# Phytanoyl-CoA hydroxylase-interacting protein-like (Phyhipl) in Mus musculus

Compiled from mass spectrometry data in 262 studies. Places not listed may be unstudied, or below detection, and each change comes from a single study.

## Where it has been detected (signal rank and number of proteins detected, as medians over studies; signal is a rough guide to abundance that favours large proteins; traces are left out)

cultured hippocampal neurons [#270 of 4400 (1 study)]
brainstem [#390 of 5000 (2 studies, 280 to 500)]
cerebellum [#330 of 3500 (12 studies, middle half 260 to 570)]
primary neurons [#560 of 9200 (1 study)]
cortico-hippocampal neurons [#360 of 3800 (1 study)]
hippocampal graft (Homo sapiens with Mus musculus) [#550 of 7600 (1 study)]
spinal cord [#370 of 3300 (6 studies, 280 to 440)]
hippocampal neurons [#590 of 8000 (1 study)]
cerebral cortex [#490 of 4500 (15 studies, middle half 360 to 620)]
striatum [#510 of 4900 (10 studies, middle half 410 to 620)]
thalamus [#530 of 5200 (2 studies, 480 to 580)]
prefrontal cortex [#560 of 5600 (4 studies, 450 to 730)]
ventral tegmental area [#430 of 3200 (1 study)]
hippocampus [#500 of 4100 (47 studies, middle half 420 to 710)]
cortex [#390 of 2500 (5 studies, 250 to 680)]
midbrain [#590 of 5100 (1 study)]
brain [#560 of 4400 (44 studies, middle half 390 to 870)]
olfactory bulb [#510 of 3600 (3 studies, 270 to 2200)]
corpus callosum [#600 of 5100 (2 studies, 580 to 630)]
forebrain excitatory neurons [#590 of 4700 (1 study)]
frontal cortex [#590 of 4200 (3 studies, 340 to 1400)]
motor cortex [#410 of 2100 (1 study)]
suprachiasmatic nucleus [#380 of 1500 (1 study)]
hypothalamus [#610 of 3600 (8 studies, middle half 510 to 950)]
medial prefrontal cortex [#540 of 2400 (1 study)]
dentate gyrus [#800 of 4700 (1 study)]
medial forebrain bundle [#480 of 1500 (1 study)]
neural retina [#1000 of 6200 (2 studies, 760 to 1200)]
nucleus accumbens [#550 of 1700 (4 studies, 310 to 680)]
MIN6 cells [#1200 of 8300 (1 study)]
peripheral nerve [#720 of 2900 (1 study)]
spinal cord stem cell cultures [#940 of 4900 (1 study)]
dentate gyrus granule cell layer [#850 of 3700 (1 study)]
retina [#880 of 3800 (14 studies, middle half 670 to 1100)]
ventral mesencephalon [#550 of 1500 (1 study)]
hippocampal CA pyramidal cell layer [#910 of 3800 (1 study)]
cortical neurons [#1000 of 4900 (9 studies, middle half 920 to 1600)]
caudate putamen [#580 of 1500 (1 study)]
forebrain [#1100 of 4700 (2 studies, 860 to 1300)]
sciatic nerve [#1400 of 5500 (6 studies, 520 to 2000)]
dorsal root ganglion [#1700 of 7900 (3 studies, 1700 to 1900)]
mixed forebrain culture [#1100 of 3300 (1 study)]
hippocampal slice culture [#840 of 1800 (1 study)]
cortical cultures (Mus musculus with Human alphaherpesvirus 1) [#1300 of 4100 (1 study)]
round spermatids [#1700 of 6100 (2 studies, 1500 to 1800)]
embryo head [#1900 of 7400 (1 study)]
astrocytes [#1900 of 6800 (2 studies, 470 to 3300)]
testis [#1700 of 5500 (8 studies, middle half 1400 to 2700)]
cortical astrocytes [#1900 of 6500 (1 study)]
muscle [#1400 of 3500 (1 study)]
inhibitory forebrain neurons [#1500 of 3800 (1 study)]
circle of Willis [#1600 of 4000 (1 study)]
cortical GFP-negative cells [#1700 of 4700 (1 study)]
lung tumor [#1700 of 4400 (1 study)]
cortical cultures [#1600 of 4200 (1 study)]
spermatocytes [#2100 of 7000 (1 study)]
neuroblastoma tumor [#2400 of 8200 (2 studies, 1700 to 3000)]
cortical neurons (Mus musculus with West Nile virus) [#1800 of 4800 (1 study)]
Purkinje cells [#1600 of 2600 (1 study)]
NCU10K cells [#1900 of 3600 (1 study)]
kidney [#2600 of 6600 (13 studies, middle half 1900 to 3400)]
neural stem cells [#2100 of 4000 (3 studies, 940 to 4300)]
neural progenitor cells [#2500 of 4600 (2 studies, 1200 to 3800)]
late 2-cell embryo [#2700 of 5200 (2 studies, 2400 to 3000)]
embryonic stem cells [#3100 of 6500 (2 studies, 3100 to 3200)]
nucleus pulposus [#2600 of 4300 (1 study)]
spinal cord neural stem cells [#3000 of 5400 (1 study)]
pancreatic islets [#3600 of 7200 (4 studies, 2100 to 3900)]
embryonic cerebral cortex [#3400 of 6200 (2 studies, 2700 to 4000)]
neocortex [#3100 of 5100 (1 study)]
microglia [#3400 of 6000 (3 studies, 3200 to 4200)]
MII oocytes [#3200 of 5200 (2 studies, 3000 to 3400)]
kidney tubules [#3800 of 6100 (2 studies, 3200 to 4300)]
N9 microglia [#4100 of 6300 (1 study)]
NSC-34 cells [#4300 of 6300 (1 study)]
posterior presomitic mesoderm [#4900 of 7400 (1 study)]
somites [#5100 of 7500 (1 study)]
podocytes [#5200 of 7400 (1 study)]
anterior presomitic mesoderm [#5200 of 7500 (1 study)]

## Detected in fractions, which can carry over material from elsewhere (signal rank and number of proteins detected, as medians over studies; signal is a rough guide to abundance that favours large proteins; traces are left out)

cerebral cortex, cytosol [#180 of 8200 (1 study)]
hippocampus, cytosol [#200 of 7800 (1 study)]
cerebral cortex, synaptoneurosomes [#500 of 8600 (1 study)]
brain, synaptic vesicles [#320 of 3100 (1 study)]
brain, synaptoneurosomes [#390 of 4300 (1 study)]
cortical neuron neurites, neurites [#510 of 4500 (1 study)]
cortical neuron soma, soma [#680 of 5800 (1 study)]
synaptosomes [#500 of 3000 (1 study)]
cerebral cortex, synaptosomes [#740 of 6400 (2 studies, 460 to 1000)]
inferior colliculus, synaptosome-enriched P2 fraction [#670 of 4700 (1 study)]
hippocampus, soluble fraction [#420 of 1500 (1 study)]
hippocampus, synaptosomes [#780 of 5000 (3 studies, 560 to 1000)]
brain, synaptosomes [#490 of 1800 (1 study)]
brain, mitochondria [#680 of 3100 (1 study)]
striatum, synaptosomes [#1100 of 7800 (1 study)]
frontal cortex, synaptosomes [#700 of 3000 (1 study)]
striatum synaptosomes, synaptosomes [#640 of 2500 (1 study)]
spinal cord, insoluble fraction [#800 of 3800 (1 study)]
brain and spinal cord, myelin [#890 of 4400 (1 study)]
brain, extracellular vesicles [#620 of 2100 (3 studies, 160 to 780)]

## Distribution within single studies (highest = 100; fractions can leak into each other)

brain 100, kidney 14, liver 7
microglia 100
brain 100, kidney 23, liver 22
brain 100, kidney 11
dorsal spinal cord 100, sciatic nerve 98, dorsal root ganglion 22
fractions of neural stem cells: cytosol 100, whole 54, nucleus 9

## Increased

4 weeks vs 1 week of age — brain of C57BL/6J mice — 2× (n=9)
24 h of epiblast-like cell induction vs untreated — mouse embryonic stem cells (E14TG2a) differentiated towards epiblast-like cells — 2× (n=4)
4 weeks vs 1 week of age — kidney of C57BL/6J mice — 2× (n=10)
E15.5 vs E14 — neocortex lysate of CD-1 mice — 2.5× (n=3)
P0 vs E17 — neocortex lysate of CD-1 mice — 1.9× (n=3)
14-week-old vs 4-week-old females — sciatic nerve of C57BL/6J mice — 1.6× (n=3)
zygotene vs leptotene spermatocytes — sorted male germ cells from mouse testis — 2.5× (n=3)

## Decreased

Ndufs4 knockout vs non-targeting control — allograft tumors of mouse melanoma cells grown in C57BL/6 mice — 6.4× (n=4)
early pachytene vs zygotene spermatocytes — sorted male germ cells from mouse testis — 1.7× (n=3)
human aromatase overexpression (AROM+) vs wild type — testis of 11-month-old male mice — 2.4× (n=3)
Mov10l1 conditional knockout vs littermate control — testes of adult mice — 3× (n=5)
Stra8-Cre Rnu11 (U11 snRNA) knockout vs control — testes of postnatal day 14 mice — 1.8× (n=3)

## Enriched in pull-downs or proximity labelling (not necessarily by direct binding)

Advillin-Cre TurboID vs Cre-negative control, both given biotin water — streptavidin pull-downs from L3-L5 dorsal root ganglia of adult mice fed biotin water — quantified only in TurboID neurons (n=8)
HNF1B pull-down vs IgG control — chromatin immunoprecipitates from formaldehyde-crosslinked kidney of C57BL/6N mice — quantified only in HNF1B (n=4)
APEX2 labeling vs APEX2-negative control — streptavidin pull-downs from ventral midbrain of adult mice with APEX2 expressed in dopaminergic neurons — 5.4× (n=4)

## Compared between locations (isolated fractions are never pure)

brain capillary fraction vs whole brain lysate — Mus musculus — 6.7× lower (n=4)
isolated brain endothelial cells vs full brain tissue — Mus musculus — 45× lower (n=4)
GFP-positive interneurons vs GFP-negative cells, both from sham mice — Mus musculus — 1.6× higher (n=6)
dorsal spinal cord vs dorsal root ganglia — Mus musculus — 4.5× higher (n=6)
kidney vs brain — Mus musculus — 7.3× lower (n=2)
kidney vs brain — Mus musculus — 4.5× lower (n=2)
liver vs brain — Mus musculus — 14× lower (n=2)
liver vs brain — Mus musculus — 4.5× lower (n=2)
nucleus vs whole cell input — mouse neural stem cells — 4.2× lower (n=4)
nucleus vs cytosol — mouse neural stem cells — 8.7× lower (n=4)

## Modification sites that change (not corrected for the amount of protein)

S11 phosphorylation (Q8BGT8): 4OHT induction of cRAF-ErT2 (2 h) vs non-induced, both with DMSO — Erk1-knockout, Erk2-null mouse embryonic stem cells expressing analogue-sensitive Erk2 Q103A and inducible cRAF-ErT2 — 1.8× higher (n=3)
S11 phosphorylation (Q8BGT8): high KCl (56 mM, 5 min) vs low KCl (5.6 mM, 5 min) — cultured hippocampal neurons from mouse embryos (DIV21) — 1.6× lower (n=4)
S15 phosphorylation (Q8BGT8): 4OHT induction of cRAF-ErT2 (2 h) vs non-induced, both with DMSO — Erk1-knockout, Erk2-null mouse embryonic stem cells expressing analogue-sensitive Erk2 Q103A and inducible cRAF-ErT2 — 1.8× higher (n=3)